## Inter-alpha-trypsin inhibitor heavy chain H4 (ITIH4) in Bos taurus

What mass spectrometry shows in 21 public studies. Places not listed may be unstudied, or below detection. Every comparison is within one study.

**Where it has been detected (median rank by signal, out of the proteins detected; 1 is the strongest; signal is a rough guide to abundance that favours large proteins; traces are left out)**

- blood serum	#21 of 400 (1 study)
- blood plasma	#23 of 220 (2 studies, 20 to 26)
- testis	#160 of 4400 (1 study)
- milk (Bos mutus with Bos taurus)	#75 of 410 (1 study)
- milk	#90 of 410 (2 studies, 66 to 110)
- corpus luteum	#200 of 1700 (1 study)
- submandibular gland	#310 of 3100 (1 study)
- cottage cheese (microbial community with Bos taurus)	#150 of 700 (1 study)
- kefir (microbial community with Bos taurus)	#120 of 390 (1 study)
- vitreous humor	#200 of 1200 (1 study)
- yogurt (microbial community with Bos taurus)	#200 of 580 (1 study)
- anterior pituitary	#570 of 3800 (1 study)
- arcuate nucleus	#630 of 4300 (1 study)
- embryo	#480 of 1700 (1 study)
- rumen epithelium	#650 of 3000 (1 study)
- liver	#460 of 720 (1 study)
- kidney	#1300 of 5200 (1 study)
- Brie cheese (microbial community with Bos taurus)	#760 of 1400 (1 study)
- cumulus cells	#1100 of 2100 (1 study)

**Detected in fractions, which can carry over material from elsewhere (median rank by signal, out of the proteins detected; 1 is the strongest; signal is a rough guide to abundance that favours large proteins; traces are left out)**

- fetal bovine serum, small extracellular vesicles	#15 of 800 (1 study)
- blood serum, filter-retained particles	#65 of 1100 (1 study)
- ovarian medulla, decellularized extracellular matrix	#170 of 2200 (1 study)
- ovarian cortex, decellularized extracellular matrix	#180 of 1900 (1 study)
- endometrium, decellularized extracellular matrix	#190 of 1900 (1 study)
- oviduct, decellularized extracellular matrix	#380 of 2500 (1 study)
- uterine fluid, extracellular vesicles	#410 of 2100 (1 study)

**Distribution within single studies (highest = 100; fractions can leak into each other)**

- ovarian medulla decellularized extracellular matrix 100, ovarian cortex decellularized extracellular matrix 82, endometrium decellularized extracellular matrix 68, oviduct decellularized extracellular matrix 28

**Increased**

- high plane of nutrition vs moderate plane of nutrition [anterior pituitary gland of 21-week-old Angus heifer calves]: 1.5-fold (n=12)
- retained placenta vs physiological puerperium [blood serum of postpartum dairy cows]: 1.3-fold (n=6)

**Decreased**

- estrous cycle day 8-12 vs day 5-7 [corpus luteum of German Fleckvieh dairy cows]: 1.9-fold (n=8)
- heat inactivation after EV depletion vs heat inactivation before EV depletion [small extracellular vesicles isolated by ultracentrifugation from foetal bovine serum]: 1.6-fold (n=3)

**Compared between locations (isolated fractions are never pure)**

- endometrium vs oviduct [Bos taurus decellularized extracellular matrix]: 2-fold higher (n=10)